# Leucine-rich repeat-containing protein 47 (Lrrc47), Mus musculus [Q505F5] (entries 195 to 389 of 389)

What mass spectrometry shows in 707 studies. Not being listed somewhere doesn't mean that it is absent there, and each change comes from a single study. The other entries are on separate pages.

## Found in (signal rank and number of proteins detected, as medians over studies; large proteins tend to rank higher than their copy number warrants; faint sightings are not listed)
- small intestine epithelium [no. 1400 of 4200 (2 studies, 1200 to 1600)]
- leukemia stem cells [no. 1700 of 6100 (2 studies, 1700 to 1800)]
- dorsal root ganglion macrophages [no. 960 of 1900 (1 study)]
- quadriceps muscle [no. 1500 of 4200 (2 studies, 1300 to 1600)]
- cortico-hippocampal neurons [no. 1400 of 3800 (1 study)]
- Hoxb8-FL cells [no. 1200 of 2600 (1 study)]
- pancreatic cancer cells [no. 1900 of 7100 (1 study)]
- hippocampus [no. 1500 of 4400 (38 studies, middle half 1200 to 1700)]
- pre-B cells [no. 1300 of 3000 (2 studies, 870 to 1600)]
- forepaw [no. 1400 of 3500 (1 study)]
- lung [no. 1700 of 5700 (18 studies, middle half 1400 to 2100)]
- forebrain [no. 2000 of 7600 (1 study)]
- subcutaneous white adipose tissue [no. 1800 of 6100 (3 studies, 1800 to 2600)]
- sublingual gland [no. 1500 of 3900 (1 study)]
- right ventricle [no. 1600 of 4900 (3 studies, 1200 to 2500)]
- frontal cortex [no. 1700 of 5400 (2 studies, 1300 to 2200)]
- peritoneal macrophages [no. 1900 of 6800 (1 study)]
- soleus muscle [no. 1600 of 4800 (5 studies, 1300 to 2100)]
- spleen T cells [no. 1400 of 3300 (1 study)]
- NCU10K cells [no. 1400 of 3600 (1 study)]
- alveolar macrophages [no. 1500 of 4000 (1 study)]
- cortex [no. 1800 of 5400 (2 studies, 1500 to 2000)]
- submandibular gland [no. 1500 of 3900 (1 study)]
- thoracic aorta [no. 2100 of 7900 (1 study)]
- cecum [no. 1600 of 4200 (1 study)]
- hematopoietic progenitor cells [no. 2000 of 6600 (1 study)]
- muscle [no. 1400 of 3500 (2 studies, 960 to 1900)]
- mammary tumor cells [no. 1300 of 2800 (2 studies, 780 to 1800)]
- olfactory bulb [no. 1500 of 3600 (3 studies, 820 to 2200)]
- J774A.1 cells [no. 1900 of 5900 (1 study)]
- RAW264.7 cells (Mus musculus with Streptococcus suis) [no. 1300 of 2800 (1 study)]
- kidney [no. 1900 of 5700 (19 studies, middle half 1600 to 2200)]
- liver [no. 1800 of 5100 (74 studies, middle half 1600 to 2100)]
- sciatic nerve [no. 1900 of 5500 (6 studies, 980 to 2500)]
- primary myoblasts [no. 1800 of 5000 (2 studies, 1400 to 2200)]
- adipose tissue [no. 2000 of 6500 (1 study)]
- gastric epithelial cells [no. 1700 of 4400 (1 study)]
- dentate gyrus granule cell layer [no. 1600 of 3700 (1 study)]
- bEnd.3 cells [no. 1900 of 5300 (2 studies, 1700 to 2100)]
- KP-1 cells [no. 1600 of 3600 (1 study)]
- cerebellum [no. 2000 of 5700 (8 studies, middle half 1700 to 2200)]
- calvaria [no. 1800 of 4600 (1 study)]
- tibialis anterior muscle [no. 1200 of 2000 (3 studies, 1100 to 1300)]
- heart [no. 1700 of 4400 (22 studies, middle half 1500 to 2100)]
- AML12 cells [no. 1700 of 4100 (3 studies, 1100 to 1800)]
- mesangial cells [no. 1500 of 3500 (1 study)]
- type II pneumocytes [no. 1100 of 1600 (1 study)]
- hippocampal CA pyramidal cell layer [no. 1600 of 3800 (1 study)]
- back skin [no. 1600 of 3600 (1 study)]
- colon crypt stem cells [no. 1100 of 1600 (1 study)]
- 3T3-L1 adipocytes [no. 1400 of 3000 (1 study)]
- skin [no. 1400 of 2700 (3 studies, 650 to 1600)]
- skeletal muscle [no. 1600 of 3700 (10 studies, middle half 1500 to 1900)]
- microglia [no. 2100 of 6100 (8 studies, middle half 1800 to 2900)]
- C2C12 myotubes [no. 1700 of 3800 (3 studies, 1600 to 1700)]
- CT26 cells [no. 1200 of 2100 (1 study)]
- MPC3 cells [no. 1400 of 2500 (1 study)]
- epididymal white adipose tissue [no. 2000 of 5500 (4 studies, 1700 to 3600)]
- cerebral cortex [no. 1800 of 4500 (15 studies, middle half 1200 to 2000)]
- gastrocnemius muscle [no. 1600 of 3400 (5 studies, 1200 to 1900)]
- Hoxb8-derived macrophages [no. 2000 of 5100 (2 studies, 1300 to 2700)]
- visceral adipose tissue [no. 2200 of 6300 (2 studies, 1900 to 2500)]
- bone marrow-derived dendritic cells (Mus musculus with Murine coronavirus) [no. 1400 of 2600 (1 study)]
- Pfa1 embryonic fibroblasts [no. 1200 of 1900 (1 study)]
- mixed forebrain culture [no. 1600 of 3300 (1 study)]
- cortical thymic epithelial cells [no. 1500 of 2900 (1 study)]
- synovial fluid cells [no. 1600 of 3100 (1 study)]
- reprogrammed hepatocytes [no. 1800 of 3800 (1 study)]
- bone marrow-derived dendritic cells [no. 1500 of 2900 (2 studies, 1500 to 1600)]
- left ventricle [no. 2000 of 4900 (4 studies, 1100 to 2500)]
- lung tumor-derived cells [no. 1200 of 1800 (1 study)]
- Y1 cells [no. 1700 of 3400 (1 study)]
- calvarial osteoblasts [no. 2000 of 4800 (1 study)]
- blood basophils [no. 1800 of 3700 (1 study)]
- kidney medullary cells [no. 1900 of 4200 (1 study)]
- abscess interface (Mus musculus with Staphylococcus aureus) [no. 1400 of 2200 (1 study)]
- dorsal root ganglion [no. 2600 of 7900 (3 studies, 1400 to 2900)]
- subcutaneous adipose tissue [no. 2300 of 6200 (2 studies, 2300 to 2400)]
- macrophages [no. 2200 of 5500 (2 studies, 2000 to 2400)]
- Hoxb8-derived neutrophils [no. 1900 of 3900 (1 study)]
- spinal cord [no. 1700 of 3300 (3 studies, 1500 to 2200)]
- brown adipose tissue [no. 2000 of 4700 (7 studies, 1500 to 2800)]
- gonadal white adipocytes [no. 2600 of 7600 (1 study)]
- Hepa 1-6 cells [no. 2700 of 7800 (1 study)]
- hepatocytes [no. 1900 of 3900 (5 studies, 1100 to 4500)]
- colon [no. 1900 of 3900 (9 studies, middle half 1600 to 2100)]
- medial prefrontal cortex [no. 1500 of 2400 (1 study)]
- brain endothelial cells [no. 2100 of 4900 (4 studies, 1700 to 2600)]
- lymph node fibroblastic reticular cells [no. 1600 of 2800 (1 study)]
- spinal cord macrophages [no. 2900 of 8400 (1 study)]
- superior mesenteric artery [no. 1600 of 2400 (1 study)]
- mIMCD-3 cells [no. 2300 of 5100 (2 studies, 1500 to 3200)]
- cortical GFP-negative cells [no. 2300 of 4700 (1 study)]
- aorta [no. 2200 of 4400 (3 studies, 1800 to 2200)]
- prostate [no. 1900 of 3100 (2 studies, 1700 to 2000)]
- sperm [no. 2400 of 4600 (2 studies, 2200 to 2700)]
- intestinal epithelial cells [no. 3100 of 7300 (1 study)]
- MIN6 cells [no. 2800 of 5600 (2 studies, 1300 to 4400)]
- kidney tubules [no. 3000 of 6100 (2 studies, 2900 to 3000)]
- circle of Willis [no. 2500 of 4000 (1 study)]
- liver-recruited macrophages [no. 2900 of 4600 (1 study)]
- hippocampal graft (Homo sapiens with Mus musculus) [no. 4800 of 7600 (1 study)]

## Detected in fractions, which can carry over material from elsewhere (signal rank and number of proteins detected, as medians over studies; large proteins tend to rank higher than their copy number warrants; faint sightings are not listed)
- MC38 cells, culture medium [no. 140 of 1800 (1 study)]
- mesothelial cells, cytosol [no. 370 of 4200 (1 study)]
- brain and spinal cord, myelin [no. 460 of 4400 (1 study)]
- blood plasma, extracellular vesicles [no. 280 of 1500 (1 study)]
- iKras PDAC cells, RNA-bound proteins (OOPS interface) [no. 430 of 2200 (1 study)]
- bone marrow, cytoplasm [no. 810 of 7300 (1 study)]
- small intestinal epithelial cells, cytosol [no. 700 of 4900 (1 study)]
- pancreas, soluble fraction [no. 710 of 4000 (1 study)]
- gastrocnemius muscle, soluble fraction [no. 760 of 4300 (1 study)]
- retina outer nuclear layer, outer nuclear layer [no. 670 of 3200 (1 study)]
- MH-S cells, extracellular vesicles [no. 780 of 4300 (1 study)]
- cortical neurons, membranes [no. 570 of 1900 (1 study)]
- embryonic stem cells, cytosol [no. 760 of 3300 (1 study)]
- J774 macrophages, light membranes [no. 760 of 3100 (1 study)]
- brain microvessels, microvascular fragments [no. 1300 of 9100 (1 study)]
- primary myoblasts, cytoplasm [no. 890 of 3800 (1 study)]
- liver, post-nuclear supernatant [no. 930 of 3800 (1 study)]
- bone marrow neutrophils, neutrophil extracellular traps [no. 1100 of 4600 (1 study)]
- hippocampus, cytosol [no. 1400 of 7800 (1 study)]
- cerebral cortex, cytosol [no. 1500 of 8200 (1 study)]
- cortical neuron neurites, neurites [no. 1100 of 4500 (1 study)]
- mesothelial cells, membranes [no. 1300 of 6000 (1 study)]
- bone marrow, membranes [no. 1600 of 8900 (1 study)]
- heart left ventricle, soluble fraction [no. 1400 of 5500 (1 study)]
- C2C12 cells, cytoplasm [no. 1500 of 6900 (1 study)]
- embryonic stem cells, nucleus [no. 1400 of 5400 (2 studies, 1000 to 1800)]
- stem cells, chromatin [no. 1300 of 4600 (1 study)]
- lung, nuclear extract [no. 1700 of 7400 (1 study)]
- bone marrow neutrophils, neutrophil extracellular traps (Mus musculus with SFTS virus) [no. 1300 of 4200 (1 study)]
- liver, nuclear extract [no. 1700 of 6500 (1 study)]
- kidney, nuclear extract [no. 1800 of 7200 (1 study)]
- cortical neuron soma, soma [no. 1700 of 5800 (1 study)]
- liver, cytoplasm [no. 1800 of 6600 (1 study)]
- hippocampus, synaptosomes [no. 2000 of 8100 (1 study)]
- cerebral cortex, synaptosomes [no. 2100 of 8100 (1 study)]
- gonadal white adipocytes, culture medium [no. 1900 of 6900 (1 study)]
- cerebral cortex, synaptoneurosomes [no. 2200 of 8600 (1 study)]

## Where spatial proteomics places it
- cytosol [RAW264.7 cells]

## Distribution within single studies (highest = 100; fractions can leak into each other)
- thymus 100, spleen 69, lung 4, kidney 2
- 4-cell embryo 100, late 2-cell embryo 96, morula 95, 8-cell embryo 93, down to blastocyst 49
- bone marrow 100, spleen 83, brain 81, small intestine 72, down to heart 37
- fractions of neural stem cells: cytosol 100, whole 59, nucleus 43
- fractions of 4T1 cells: blebbisomes 100, large extracellular vesicles 93, 2800 g pellet 82, small extracellular vesicles 69, down to motile vesicles 19

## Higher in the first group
- cochleae of male BALB/c mice vs cochleae of adult male BALB/c mice; neonatal vs normal-hearing adult: 2.1-fold (n=3)
- hearts of 26-day-old Bud23 fl/fl mice; Bud23 knockout (Mck-Cre) vs Cre-negative littermate control: 1.8-fold (n=3)
- mouse HL-1 cardiomyocyte cells; hypoxia (10% O2) 24 h vs normoxia: 2.7-fold (n=3)
- kidney of adult mice; unilateral ureteral obstruction vs sham operation: 1.8-fold (n=5)
- mouse kidney medullary (KM) cells; ethanol vs untreated, in wild-type cells: 2-fold (n=3)
- cytoplasmic fraction of livers from 3-month-old C57BL/6 mice; hepatocyte-specific Atg7 knockout vs control: 1.6-fold
- cytoplasmic fraction of livers from 3-month-old C57BL/6 mice; hepatocyte Atg7 knockout with p62 S351A vs control: 1.6-fold
- primary hepatocytes isolated from liver of adult male C57BL/6NTac mice and 2D-cultured vs liver of adult male C57BL/6NTac mice; 24 h 2D culture of primary hepatocytes vs whole liver: 1.6-fold (n=8)

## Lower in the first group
- blastocysts from C57BL/6J female x PWK/PhJ male mice, cultured in vitro from 8-cell embryos vs full-grown oocytes of C57BL/6J female mice; blastocyst vs full-grown oocyte: 1.8-fold (n=2)
- membrane fraction of bone marrow cells from INR leukemic mice co-cultured with bone marrow endothelial cells; Compound 27 Elovl1 inhibitor (7 days) vs vehicle: 2.8-fold (n=3)
- EpCAM+ colonic epithelial cells sorted from distal colon of C57BL/6 mice; wild-type C. rodentium-attached cells (6 dpi) vs uninfected: 1.4-fold (n=3)
- EpCAM+ colonic epithelial cells sorted from distal colon of C57BL/6 mice; CRM12 C. rodentium-attached cells (6 dpi) vs uninfected: 1.5-fold (n=3)
- mouse embryonic fibroblasts and early iPSC colonies during reprogramming with Yamanaka factors; CYLD-deficient vs wild-type, day 3 of reprogramming: 2.2-fold (n=3)
- mouse embryonic fibroblasts and early iPSC colonies during reprogramming with Yamanaka factors; CYLD-deficient vs wild-type, day 4 of reprogramming: 2-fold (n=3)
- whole lenses of postnatal day 30 C57BL/6J mice vs whole lenses of postnatal day 1 C57BL/6J mice; postnatal day 30 vs postnatal day 1, wild type: 1.4-fold (n=3)
- mouse NIH-3T3 fibroblasts; valinomycin vs vehicle: 2.5-fold (n=3)
- superior mesenteric artery of 14-week-old mice; smooth muscle-specific LRP1 knockout vs wild type: 1.5-fold (n=4)

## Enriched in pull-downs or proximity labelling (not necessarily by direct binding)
- anti-FLAG pull-downs from mouse C2C12 myotubes expressing FLAG-C18ORF25 vs anti-FLAG pull-downs from mouse C2C12 myotubes expressing FLAG-GFP; FLAG-C18ORF25 pull-down vs FLAG-GFP alone, basal state: 2.7-fold (n=4)
- BiCAP GFP-trap pull-downs of FAM134B1-Venus fragment complexes from C2C12 myotubes; doxycycline-induced V2 complementation vs no doxycycline: 7.4-fold (n=4)

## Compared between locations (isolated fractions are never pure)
- extracellular vesicles from mouse 4T1 breast cancer cells; MoVes vs small EVs: 3.2-fold lower (n=3)
- extracellular vesicles from mouse 4T1 breast cancer cells; MoVes vs large EVs: 5.6-fold lower (n=3)
- Mus musculus; brain capillary fraction vs whole brain lysate: 4.5-fold lower (n=4)
- Mus musculus; isolated brain endothelial cells vs full brain tissue: 1.6-fold lower (n=4)
- Mus musculus; dorsal spinal cord vs dorsal root ganglia: 1.6-fold higher (n=6)
- mouse neural stem cells; nucleus vs cytosol: 2.1-fold lower (n=4)
- Mus musculus; pDC vs cDC1: 1.6-fold higher (n=4)
- Mus musculus; pDC vs cDC2: 1.7-fold higher (n=4)
- Mus musculus; outer nuclear layer vs photoreceptor segments, in control mice: 1.9-fold higher (n=6)
- Mus musculus; epithelial cell-enriched fraction vs whole jejunum tissue: 3.9-fold lower (n=9)
- Mus musculus T-cell blasts; TIS vs parental cell lysate: 2.2-fold lower (n=3)
- Mus musculus T-cell blasts; exosomes vs parental cell lysate: 5.9-fold lower (n=3)
- Mus musculus T-cell blasts; TIS vs parental cell lysate: 11-fold lower (n=3)
- Mus musculus T-cell blasts; exosomes vs parental cell lysate: 2.7-fold lower (n=3)

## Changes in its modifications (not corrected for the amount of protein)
- S293 phosphorylation (Q505F5): mouse Ba/F3 pro-B cells expressing JAK2; EPO vs untreated, wild-type JAK2: 4.9-fold higher (n=4)
- S293 phosphorylation (Q505F5): mouse Ba/F3 cells expressing FLT3-ITD with the insertion in the juxtamembrane domain; quizartinib (24 h) vs untreated: 2.7-fold lower (n=4)
- S293 phosphorylation (Q505F5): mouse embryonic stem cells grown in SILAC medium; etoposide (0.5 µM, 4 h) vs untreated: 1.6-fold lower (n=2)
- S293 phosphorylation (Q505F5): Erk1-knockout, Erk2-null mouse embryonic stem cells expressing analogue-sensitive Erk2 Q103A and inducible cRAF-ErT2; 4OHT induction of cRAF-ErT2 (2 h) vs non-induced, both with DMSO: 1.4-fold higher (n=3)
- S293 phosphorylation (Q505F5): cultured hippocampal neurons from mouse embryos (DIV21); high KCl (56 mM, 5 min) vs low KCl (5.6 mM, 5 min): 1.6-fold higher (n=4)
- S293 phosphorylation (Q505F5): hippocampus of adult male C57BL/6N mice; pilocarpine-induced status epilepticus vs mock treatment, both 4 h after, diazepam given to both: 1.7-fold higher (n=4)
- S293 phosphorylation (Q505F5): quiescent primary lung fibroblasts from mice, grown to confluence in culture; 32 °C vs 37 °C, both in 350 mOsm/l medium: 1.4-fold lower (n=2)
- S293 phosphorylation (Q505F5): mouse NMuMG mammary epithelial cells stably expressing the indicated construct; Fgfr2 lacking exon 18 vs full-length Fgfr2: 1.5-fold higher (n=4)
- S430 phosphorylation (Q505F5): mouse 3T3-L1 adipocytes differentiated in culture; insulin (100 nM, 10 min) vs no insulin, in control cells: 2.4-fold higher (n=6)
- S430 phosphorylation (Q505F5): mouse 3T3-L1 adipocytes differentiated in culture; insulin (100 nM, 10 min) vs no insulin, in dexamethasone-treated cells: 1.7-fold higher (n=4)
- S430 phosphorylation (Q505F5): mouse 3T3-L1 adipocytes differentiated in culture; insulin (100 nM, 10 min) vs no insulin, in TNF-treated cells: 1.9-fold higher (n=4)
- S430 phosphorylation (Q505F5): mouse 3T3-L1 adipocytes differentiated in culture; insulin (100 nM, 10 min) vs no insulin, in MPQ-treated cells: 2.7-fold higher (n=4); this study has 3 more such comparisons
- S430 phosphorylation (Q505F5): mouse Ba/F3 pro-B cells expressing JAK2; EPO vs untreated, wild-type JAK2: 3.4-fold higher (n=4)
- S430 phosphorylation (Q505F5): mouse embryonic stem cells (E14TG2a) differentiated towards epiblast-like cells; 72 h of epiblast-like cell induction vs untreated: 2.2-fold higher (n=4)
- S430 phosphorylation (Q505F5): cultured hippocampal neurons from mouse embryos (DIV21); high KCl (56 mM, 5 min) vs low KCl (5.6 mM, 5 min): 1.7-fold higher (n=4)
- S519 phosphorylation (Q505F5): quiescent primary lung fibroblasts from mice, grown to confluence in culture; 450 mOsm/l medium vs 350 mOsm/l control, both at 37 °C: 1.3-fold higher (n=2)
- T521 phosphorylation (Q505F5): mouse 3T3-L1 adipocytes differentiated in culture; chronic insulin vs untreated, both insulin-stimulated: 1.5-fold higher (n=4)